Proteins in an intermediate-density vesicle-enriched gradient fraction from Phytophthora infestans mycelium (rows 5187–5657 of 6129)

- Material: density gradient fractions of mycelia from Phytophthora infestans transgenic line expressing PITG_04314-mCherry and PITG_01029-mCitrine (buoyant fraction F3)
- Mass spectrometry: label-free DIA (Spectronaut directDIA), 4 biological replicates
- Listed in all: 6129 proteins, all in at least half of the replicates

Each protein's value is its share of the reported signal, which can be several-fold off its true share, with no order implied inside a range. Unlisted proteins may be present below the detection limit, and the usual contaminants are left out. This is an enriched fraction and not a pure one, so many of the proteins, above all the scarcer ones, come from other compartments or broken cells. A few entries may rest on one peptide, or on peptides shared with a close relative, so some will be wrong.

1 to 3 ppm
- PITG_03660, 60S ribosomal protein L6, putative

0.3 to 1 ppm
- PITG_00047, conserved hypothetical protein
- PITG_00121, sporangia induced predicted protein
- PITG_00162, protein kinase
- PITG_00171, conserved hypothetical protein
- PITG_00225, sialin-like protein
- PITG_00232, conserved hypothetical protein
- PITG_00281, Major Facilitator Superfamily (MFS)
- PITG_00336, conserved hypothetical protein
- PITG_00394, serine protease family S33, putative
- PITG_00423, conserved hypothetical protein
- PITG_00424, conserved hypothetical protein
- PITG_00484, conserved hypothetical protein
- PITG_00555, conserved hypothetical protein
- PITG_00577, conserved hypothetical protein
- PITG_00620, kinesin-like protein
- PITG_00655, conserved hypothetical protein
- PITG_00669, conserved hypothetical protein
- PITG_00704, conserved hypothetical protein
- PITG_00721, acetyl-coenzyme A synthetase
- PITG_00792, conserved hypothetical protein
- PITG_00819, conserved hypothetical protein
- PITG_00894, carbohydrate-binding protein, putative
- PITG_00942, conserved hypothetical protein
- PITG_00990, conserved hypothetical protein
- PITG_01053, Amino Acid-Polyamine-Organocation (APC) Family
- PITG_01108, conserved hypothetical protein
- PITG_01115, conserved hypothetical protein
- PITG_01174, conserved hypothetical protein
- PITG_01188, aspartate aminotransferase, putative
- PITG_01204, DNA mismatch repair protein, putative
- PITG_01215, ribosomal large subunit pseudouridine synthase F, putative
- PITG_01229, conserved hypothetical protein
- PITG_01286, hypothetical protein
- PITG_01329, septum formation protein Maf
- PITG_01383, conserved hypothetical protein
- PITG_01391, glycoside hydrolase, putative
- PITG_01425, coronin-like protein
- PITG_01426, conserved hypothetical protein
- PITG_01439, conserved hypothetical protein
- PITG_01441, conserved hypothetical protein
- PITG_01458, pyruvate dehydrogenase
- PITG_01504, protein phosphatase PP2A regulatory subunit B
- PITG_01507, conserved hypothetical protein
- PITG_01639, Small Conductance Mechanosensitive Ion Channel (MscS) Family
- PITG_01659, conserved hypothetical protein
- PITG_01706, conserved hypothetical protein
- PITG_01720, conserved hypothetical protein
- PITG_01722, conserved hypothetical protein
- PITG_01743, conserved hypothetical protein
- PITG_01813, tRNA (guanine-N(7)-)-methyltransferase, putative
- PITG_01825, conserved hypothetical protein
- PITG_01869, alpha
- PITG_01898, conserved hypothetical protein
- PITG_01902, conserved hypothetical protein
- PITG_01938, glyceraldehyde-3-phosphate dehydrogenase
- PITG_01944, conserved hypothetical protein
- PITG_01951, conserved hypothetical protein
- PITG_01981, conserved hypothetical protein
- PITG_01996, transcription factor, putative
- PITG_02052, conserved hypothetical protein
- PITG_02093, pre-rRNA-processing protein ESF2
- PITG_02136, glutamine amidotransferase subunit pdxT, putative
- PITG_02194, conserved hypothetical protein
- PITG_02336, conserved hypothetical protein
- PITG_02440, conserved hypothetical protein
- PITG_02527, histone H2A variant 1
- PITG_02608, autophagy-related protein, putative
- PITG_02626, conserved hypothetical protein
- PITG_02665, animal inward rectifier K channel (IRK-C) family protein
- PITG_02706
- PITG_02723, conserved hypothetical protein
- PITG_02814, conserved hypothetical protein
- PITG_02863, conserved hypothetical protein
- PITG_02888, conserved hypothetical protein
- PITG_02953, conserved hypothetical protein
- PITG_02990, conserved hypothetical protein
- PITG_03005, conserved hypothetical protein
- PITG_03031, conserved hypothetical protein
- PITG_03040, conserved hypothetical protein
- PITG_03042, Major Facilitator Superfamily (MFS)
- PITG_03045, conserved hypothetical protein
- PITG_03056, DNA polymerase I, putative
- PITG_03074, diacylglycerol acyltransferase, putative
- PITG_03076, ATP-dependent helicase, RECQ family protein
- PITG_03097, conserved hypothetical protein
- PITG_03120, M96 mating-specific protein family
- PITG_03145
- PITG_03158, tRNA isopentenyltransferase, putative
- PITG_03199, ubiquitin-conjugating enzyme E2, putative
- PITG_03219, geranylgeranyl transferase type-2 subunit beta
- PITG_03236, conserved hypothetical protein
- PITG_03259, conserved hypothetical protein
- PITG_03276, U4/U6.U5 tri-snRNP-associated protein, putative
- PITG_03318, conserved hypothetical protein
- PITG_03369, conserved hypothetical protein
- PITG_03372, conserved hypothetical protein
- PITG_03374, conserved hypothetical protein
- PITG_03381, ferric reductase, putative
- PITG_03396, conserved hypothetical protein
- PITG_03402, conserved hypothetical protein
- PITG_03450, conserved hypothetical protein
- PITG_03457, conserved hypothetical protein
- PITG_03500, chromodomain-helicase-DNA-binding protein 1
- PITG_03525, cleavage induced serine protease family S33, putative
- PITG_03557, conserved hypothetical protein
- PITG_03576, RNA (guanine-9-)-methyltransferase domain-containing protein, putative
- PITG_03612, G-protein alpha subunit 1
- PITG_03619, conserved hypothetical protein
- PITG_03621, conserved hypothetical protein
- PITG_03756, kinesin-like protein
- PITG_03771, conserved hypothetical protein
- PITG_03844, conserved hypothetical protein
- PITG_03864, myotubularin-like protein
- PITG_03886, equilibrative Nucleoside Transporter (ENT) family
- PITG_03943, conserved hypothetical protein
- PITG_03947, conserved hypothetical protein
- PITG_03959, conserved hypothetical protein
- PITG_03971, acetyltransferase (GNAT) family, putative
- PITG_03989, conserved hypothetical protein
- PITG_04071, putative extracellular dioxygenase
- PITG_04079, hypothetical protein
- PITG_04104, conserved hypothetical protein
- PITG_04315, conserved hypothetical protein
- PITG_04335, AP-2 complex subunit alpha, putative
- PITG_04405, conserved hypothetical protein
- PITG_04512, conserved hypothetical protein
- PITG_04532, conserved hypothetical protein
- PITG_04575, conserved hypothetical protein
- PITG_04614, DNA ligase, putative
- PITG_04645, conserved hypothetical protein
- PITG_04676, conserved hypothetical protein
- PITG_04695, conserved hypothetical protein
- PITG_04749, Crinkler (CRN) family protein
- PITG_04874, carbohydrate esterase, putative
- PITG_04935, calcineurin-like phosphoesterase, putative
- PITG_04936, conserved hypothetical protein
- PITG_04947, conserved hypothetical protein
- PITG_04954, protein kinase
- PITG_05012, conserved hypothetical protein
- PITG_05128, conserved hypothetical protein
- PITG_05233, CLIP-associating protein, putative
- PITG_05244, conserved hypothetical protein
- PITG_05271, conserved hypothetical protein
- PITG_05274, conserved hypothetical protein
- PITG_05290, myosin-like protein
- PITG_05294, conserved hypothetical protein
- PITG_05297, conserved hypothetical protein
- PITG_05329, conserved hypothetical protein
- PITG_05362, conserved hypothetical protein
- PITG_05376, mitogen-activated protein kinase organizer, putative
- PITG_05381, protein phosphatase 2C, putative
- PITG_05486, acyl-CoA dehydrogenase/oxidase
- PITG_05509, conserved hypothetical protein
- PITG_05518, hypothetical protein
- PITG_05618, phosphatidylinositol 4-phosphate 5-kinase (PIPK-D3/GPCR-PIPK)
- PITG_05623, conserved hypothetical protein
- PITG_05694, transcription elongation factor SPT4
- PITG_05826, conserved hypothetical protein
- PITG_05941, conserved hypothetical protein
- PITG_05993, conserved hypothetical protein
- PITG_06047, conserved hypothetical protein
- PITG_06129, conserved hypothetical protein
- PITG_06204, conserved hypothetical protein
- PITG_06259, calcium/calmodulin-dependent protein kinase, putative
- PITG_06289, conserved hypothetical protein
- PITG_06421, DNA replication licensing factor MCM8
- PITG_06491, transient receptor potential Ca2 channel (TRP-CC) family protein
- PITG_06502, conserved hypothetical protein
- PITG_06672, P-type ATPase (P-ATPase) Superfamily
- PITG_06679, casein kinase II subunit beta
- PITG_06760, conserved hypothetical protein
- PITG_06782, serine protease family S33, putative
- PITG_06808, trehalase, putative
- PITG_06818, conserved hypothetical protein
- PITG_06830, ubiquitin-conjugating enzyme E2, putative
- PITG_06887, myosin-like protein
- PITG_06892, conserved hypothetical protein
- PITG_06913, conserved hypothetical protein
- PITG_06947, trimethylguanosine synthase
- PITG_06970, conserved hypothetical protein
- PITG_06982, short chain dehydrogenase, putative
- PITG_06988, transmembrane protein, putative
- PITG_07012, transmembrane protein, putative
- PITG_07042, conserved hypothetical protein
- PITG_07262, conserved hypothetical protein
- PITG_07335, conserved hypothetical protein
- PITG_07338, conserved hypothetical protein
- PITG_07363, crinkler (CRN) family protein, putative
- PITG_07452, protease inhibitor Epi12
- PITG_07521, conserved hypothetical protein
- PITG_07571, conserved hypothetical protein
- PITG_07574, conserved hypothetical protein
- PITG_07578, predicted GPI-anchored protein
- PITG_07600, transmembrane protein, putative
- PITG_07776, conserved hypothetical protein
- PITG_07826, hypothetical protein
- PITG_07829, exosome complex exonuclease RRP43, putative
- PITG_07882, conserved hypothetical protein
- PITG_07900, Amino Acid/Auxin Permease (AAAP) Family
- PITG_07921, PLAC8 family protein
- PITG_07937, conserved hypothetical protein
- PITG_07946, conserved hypothetical protein
- PITG_08012, conserved hypothetical protein
- PITG_08028, cohesin subunit, putative
- PITG_08035, DNA repair protein radA
- PITG_08060, conserved hypothetical protein
- PITG_08086, conserved hypothetical protein
- PITG_08299, conserved hypothetical protein
- PITG_08309, myosin-like protein
- PITG_08333, conserved hypothetical protein
- PITG_08503, conserved hypothetical protein
- PITG_08608, Amino Acid/Auxin Permease (AAAP) Family
- PITG_08812, conserved hypothetical protein
- PITG_08826, conserved hypothetical protein
- PITG_08832, conserved hypothetical protein
- PITG_08953, double-strand-break repair protein rad21
- PITG_08970, conserved hypothetical protein
- PITG_09067, M96 mating-specific protein family
- PITG_09279, bZIP transcription factor, putative
- PITG_09298, conserved hypothetical protein
- PITG_09350, aquaporin, putative
- PITG_09578, vesicle transporter GOT1B-like protein
- PITG_09599, 2OG-Fe(II) oxygenase superfamily protein
- PITG_09609, conserved hypothetical protein
- PITG_09678, transmembrane protein, putative
- PITG_09701, conserved hypothetical protein
- PITG_09816, conserved hypothetical protein
- PITG_09819, conserved hypothetical protein
- PITG_09824, metalloprotease family M12A, putative
- PITG_09851, metalloprotease family M12A, putative
- PITG_09852, conserved hypothetical protein
- PITG_09922, conserved hypothetical protein
- PITG_09936, conserved hypothetical protein
- PITG_09940, conserved hypothetical protein
- PITG_10069, conserved hypothetical protein
- PITG_10086, conserved hypothetical protein
- PITG_10237, Zinc (Zn2)-Iron (Fe2) Permease (ZIP) Family
- PITG_10265, conserved hypothetical protein
- PITG_10290, alcohol dehydrogenase, putative
- PITG_10387, conserved hypothetical protein
- PITG_10388, myosin-like protein
- PITG_10429, SCP-like extracellular protein
- PITG_10457, RNA-dependent RNA Polymerase1 (RDR1)
- PITG_10540, secreted RxLR effector peptide protein, putative
- PITG_10664, Intraflagellar Transport Protein 122
- PITG_10688, conserved hypothetical protein
- PITG_10701, carbohydrate-binding protein, putative
- PITG_10830, cyclin-dependent kinase with F-box domain, putative
- PITG_10835, secreted RxLR effector peptide protein, putative
- PITG_10898, conserved hypothetical protein
- PITG_11028, mevalonate kinase, putative
- PITG_11084, transmembrane protein, putative
- PITG_11097, mannose-1-phosphate guanyltransferase alpha, putative
- PITG_11179, conserved hypothetical protein
- PITG_11186, conserved hypothetical protein
- PITG_11187, malate synthase, putative
- PITG_11188, conserved hypothetical protein
- PITG_11264, conserved hypothetical protein
- PITG_11273, ubiquitin-specific protease, putative
- PITG_11364, conserved hypothetical protein
- PITG_11464, pairing protein 2 family protein
- PITG_11527, conserved hypothetical protein
- PITG_11530, conserved hypothetical protein
- PITG_11621, conserved hypothetical protein
- PITG_11724, conserved hypothetical protein
- PITG_11725, conserved hypothetical protein
- PITG_11799, conserved hypothetical protein
- PITG_11877, conserved hypothetical protein
- PITG_11922, epoxide hydrolase, putative
- PITG_11944, conserved hypothetical protein
- PITG_12000, conserved hypothetical protein
- PITG_12100, conserved hypothetical protein
- PITG_12131, protease inhibitor Epi4
- PITG_12164, conserved hypothetical protein
- PITG_12166, twinkle protein, putative
- PITG_12238, hypothetical protein
- PITG_12307, conserved hypothetical protein
- PITG_12482, serine protease family S28, putative
- PITG_12490, conserved hypothetical protein
- PITG_12496, conserved hypothetical protein
- PITG_12521, vacuolar protein sorting-associated protein 35, putative
- PITG_12530, conserved hypothetical protein
- PITG_12537, autophagy-related protein 7
- PITG_12566, hypothetical protein
- PITG_12573, conserved hypothetical protein
- PITG_12754, dynein light chain 2B
- PITG_12877, DNA-directed RNA polymerase I, II, and III subunit RPABC2, putative
- PITG_12914, inositol polyphosphate 5-phosphatase, putative
- PITG_12932, conserved hypothetical protein
- PITG_12999, Major Facilitator Superfamily (MFS)
- PITG_13070, conserved hypothetical protein
- PITG_13093, secreted RxLR effector peptide protein, putative
- PITG_13097, conserved hypothetical protein
- PITG_13167, conserved hypothetical protein
- PITG_13184, mucolipin-like protein
- PITG_13188, conserved hypothetical protein
- PITG_13223, cysteine desulfurase, putative
- PITG_13234, conserved hypothetical protein
- PITG_13273, conserved hypothetical protein
- PITG_13317, conserved hypothetical protein
- PITG_13378, conserved hypothetical protein
- PITG_13402, cystathionine beta-lyase
- PITG_13444, protein phosphatase 2C, putative
- PITG_13486, dTDP-D-glucose 4,6-dehydratase, putative
- PITG_13496, elicitor-like transglutaminase, putative
- PITG_13632, conserved hypothetical protein
- PITG_13698, crinkler (CRN) family protein, putative
- PITG_13704, crinkler (CRN) family protein, putative
- PITG_13747, Drug/Metabolite Transporter (DMT) Superfamily
- PITG_13767, conserved hypothetical protein
- PITG_13839, conserved hypothetical protein
- PITG_13883, conserved hypothetical protein
- PITG_13896, conserved hypothetical protein
- PITG_13915, conserved hypothetical protein
- PITG_13920, phosphatidylinositol kinase (PIK-D)
- PITG_13924, bifunctional aspartokinase/homoserine dehydrogenase, putative
- PITG_14001, mitogen-activated protein kinase, putative
- PITG_14044, transcription initiation factor TFIID subunit 2, putative
- PITG_14138, glycoside hydrolase, putative
- PITG_14210, Amino Acid/Auxin Permease (AAAP) Family
- PITG_14223, conserved hypothetical protein
- PITG_14325, methylenetetrahydrofolate dehydrogenase
- PITG_14360, secreted RxLR effector peptide protein, putative
- PITG_14390, conserved hypothetical protein
- PITG_14413, protein kinase, putative
- PITG_14452, conserved hypothetical protein
- PITG_14463, protein kinase, putative
- PITG_14465, conserved hypothetical protein
- PITG_14585, conserved hypothetical protein
- PITG_14619, conserved hypothetical protein
- PITG_14625, methylosome protein 50, putative
- PITG_14636, COP9 signalosome complex subunit, putative
- PITG_14643, conserved hypothetical protein
- PITG_14702, conserved hypothetical protein
- PITG_14724, hypothetical protein
- PITG_14861, conserved hypothetical protein
- PITG_14893, conserved hypothetical protein
- PITG_14992, protein kinase, putative
- PITG_15119, Multidrug/Oligosaccharidyl-lipid/Polysaccharide (MOP) Flippase Superfamily
- PITG_15153, conserved hypothetical protein
- PITG_15280, conserved hypothetical protein
- PITG_15329, conserved hypothetical protein
- PITG_15365, conserved hypothetical protein
- PITG_15575, splicing factor 3B subunit 4
- PITG_15649, Mitochondrial Carrier (MC) Family
- PITG_15839, conserved hypothetical protein
- PITG_15872, conserved hypothetical protein
- PITG_15981, conserved hypothetical protein
- PITG_15982, histone-arginine methyltransferase, putative
- PITG_16053, conserved hypothetical protein
- PITG_16071, prenyltransferase-like protein, putative
- PITG_16131, conserved hypothetical protein
- PITG_16144, Crinkler (CRN) family protein
- PITG_16208, conserved hypothetical protein
- PITG_16212, conserved hypothetical protein
- PITG_16235, secreted RxLR effector peptide protein, putative
- PITG_16299, conserved hypothetical protein
- PITG_16314, vacuolar protein sorting-associated protein 53
- PITG_16316, conserved hypothetical protein
- PITG_16319, conserved hypothetical protein
- PITG_16335, conserved hypothetical protein
- PITG_16365, conserved hypothetical protein
- PITG_16380, 2',5'-phosphodiesterase, putative
- PITG_16439, conserved hypothetical protein
- PITG_16455, conserved hypothetical protein
- PITG_16476, receptor kinase, putative
- PITG_16525, SpoU rRNA Methylase family
- PITG_16562, conserved hypothetical protein
- PITG_16592, Crinkler (CRN) family protein
- PITG_16665, isopentenyl pyrophosphate:dimethyllallyl pyrophosphate isomerase, putative
- PITG_16686, conserved hypothetical protein
- PITG_16687, conserved hypothetical protein
- PITG_16723, conserved hypothetical protein
- PITG_16727, conserved hypothetical protein
- PITG_16794, Di-N-acetylchitobiase, putative
- PITG_16855, conserved hypothetical protein
- PITG_16928, conserved hypothetical protein
- PITG_17036, conserved hypothetical protein
- PITG_17057, insulin-degrading enzyme-like protein
- PITG_17089, conserved hypothetical protein
- PITG_17109, CCAAT-binding transcription factor, putative
- PITG_17140, transmembrane protein, putative
- PITG_17241, leucine carboxyl methyltransferase, putative
- PITG_17347, conserved hypothetical protein
- PITG_17370, conserved hypothetical protein
- PITG_17405, conserved hypothetical protein
- PITG_17499, Chromate Ion Transporter (CHR) Family
- PITG_17556, conserved hypothetical protein
- PITG_17560, conserved hypothetical protein
- PITG_17601, conserved hypothetical protein
- PITG_17660, Amino Acid-Polyamine-Organocation (APC) Family
- PITG_17731, conserved hypothetical protein
- PITG_17734, conserved hypothetical protein
- PITG_17740, conserved hypothetical protein
- PITG_17767, conserved hypothetical protein
- PITG_17772, conserved hypothetical protein
- PITG_17869, conserved hypothetical protein
- PITG_17879, conserved hypothetical protein
- PITG_17930, RNA pseudouridine synthase, putative
- PITG_17953, COP9 signalosome complex subunit 2
- PITG_17966, conserved hypothetical protein
- PITG_17985, conserved hypothetical protein
- PITG_18024, conserved hypothetical protein
- PITG_18044, conserved hypothetical protein
- PITG_18057, conserved hypothetical protein
- PITG_18071, conserved hypothetical protein
- PITG_18183, maltose O-acetyltransferase
- PITG_18209, glycoside hydrolase, putative
- PITG_18243, conserved hypothetical protein
- PITG_18271, conserved hypothetical protein
- PITG_18327, aminotransferase, putative
- PITG_18329, conserved hypothetical protein
- PITG_18642, conserved hypothetical protein
- PITG_18727, DNA-directed RNA polymerase II subunit J
- PITG_18732, Sulfate Permease (SulP) Family
- PITG_18749, conserved hypothetical protein
- PITG_18751, peroxisome assembly protein, putative
- PITG_18800, conserved hypothetical protein
- PITG_18868, tRNA-dihydrouridine synthase, putative
- PITG_18892, conserved hypothetical protein
- PITG_18950, conserved hypothetical protein
- PITG_18960, conserved hypothetical protein
- PITG_18977, HECT E3 ubiquitin ligase, putative
- PITG_19006, conserved hypothetical protein
- PITG_19085, conserved hypothetical protein
- PITG_19106, hypothetical protein
- PITG_19107, conserved hypothetical protein
- PITG_19115, importin-like protein
- PITG_19184, ER lumen protein retaining receptor
- PITG_19310, conserved hypothetical protein
- PITG_19350, formin-homology 2 domain-containing protein
- PITG_19373, Crinkler (CRN) family protein
- PITG_19436, sister chromatid cohesion protein PDS5
- PITG_19459, protein kinase
- PITG_19612, conserved hypothetical protein
- PITG_19840, conserved hypothetical protein
- PITG_19850, conserved hypothetical protein
- PITG_19856, conserved hypothetical protein
- PITG_19863, conserved hypothetical protein
- PITG_19949, ubiquinone/menaquinone biosynthesis methyltransferase ubiE
- PITG_19956, conserved hypothetical protein
- PITG_19970, conserved hypothetical protein
- PITG_20134, conserved hypothetical protein
- PITG_20138, conserved hypothetical protein
- PITG_20158, conserved hypothetical protein
- PITG_20194, protein mago nashi
- PITG_20266, proteasome assembly chaperone, putative
- PITG_20324, conserved hypothetical protein
- PITG_20507, conserved hypothetical protein
- PITG_20522, conserved hypothetical protein
- PITG_20854, conserved hypothetical protein
- PITG_20922, RXLR effector family protein, putative
- PITG_21054, conserved hypothetical protein
- PITG_21149, conserved hypothetical protein
- PITG_21214, hydroxymethylglutaryl-CoA synthase
- PITG_21328, hypothetical protein
- PITG_21520, conserved hypothetical protein
- PITG_22016, conserved hypothetical protein
- PITG_22105, conserved hypothetical protein
- PITG_22171, kazal-type serine protease inhibitor, putative
- PITG_22265, 12-oxophytodienoate reductase, putative
- PITG_22301, conserved hypothetical protein
- PITG_22328, conserved hypothetical protein
- PITG_22538, conserved hypothetical protein
- PITG_22555, conserved hypothetical protein
- PITG_22557, amino acid/auxin permease-like protein
- PITG_22681, protease inhibitor Epi1
- PITG_22684, peptidyl-prolyl cis-trans isomerase, putative
- PITG_23035, secreted RxLR effector peptide protein, putative
- PITG_23273, Crinkler (CRN) family protein